Title: Intracellular metabolites in a Staphylococcus aureus UAMS-1 codY mutant versus wild type at 3 h

CodY is a global regulator that binds branched-chain amino acids and GTP and then represses genes for amino acid synthesis, nutrient uptake and virulence. A codY insertion mutant of strain UAMS-1 was compared with the wild-type parent after 3 h of growth in tryptic soy broth with glucose. Polar metabolites in quenched cell extracts were measured by targeted LC-MS/MS.

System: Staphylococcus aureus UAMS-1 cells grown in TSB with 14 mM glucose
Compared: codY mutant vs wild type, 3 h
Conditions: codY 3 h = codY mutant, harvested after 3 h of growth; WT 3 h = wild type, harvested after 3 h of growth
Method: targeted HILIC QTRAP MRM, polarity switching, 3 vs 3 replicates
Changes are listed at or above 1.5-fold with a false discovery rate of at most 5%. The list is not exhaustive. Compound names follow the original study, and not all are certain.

Of 110 compounds tested, 5 were higher and none lower in “codY 3 h” than in “WT 3 h”.

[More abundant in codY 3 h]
Glutathione disulfide: 4.5-fold, 3/3 agree; dGMP: 3.3-fold, 3/3 agree; AMP: 2.8-fold, 3/3 agree; IMP: 2.6-fold, 3/3 agree; dCDP: 2.2-fold, 3/3 agree.

Most of the higher metabolites are nucleotides: AMP, IMP, dGMP and dCDP. Oxidized glutathione is also higher, but it can form from reduced glutathione during extraction, so that difference should be read with care.